**Felis catus Prostaglandin reductase 2 (PTGR2) [A0ABI8A830]**

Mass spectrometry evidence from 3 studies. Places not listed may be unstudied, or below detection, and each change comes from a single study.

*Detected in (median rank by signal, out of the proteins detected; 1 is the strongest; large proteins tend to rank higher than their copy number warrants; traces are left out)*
- skeletal muscle | #480 of 2100 (1 study)
- renal cortex | #1400 of 2600 (1 study)
- renal medulla | #1500 of 2400 (1 study)
- oocytes | #2000 of 3200 (1 study)